Cricetulus griseus Eukaryotic initiation factor 4A-II (Eif4a2)

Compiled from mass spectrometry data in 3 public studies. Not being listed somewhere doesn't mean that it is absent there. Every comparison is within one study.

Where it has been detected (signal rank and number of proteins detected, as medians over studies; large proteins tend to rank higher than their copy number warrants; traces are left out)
- CHO-K1 cells; rank 1100 of 4400 (3 studies, 870 to 2400)
- CHO-K1GS cells; rank 1700 of 4700 (1 study)

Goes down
- temperature shift to 31 °C (24 h after shift) vs 37 °C control — monoclonal antibody-producing CHO-K1 cells grown in serum-free suspension culture — 2× (n=3)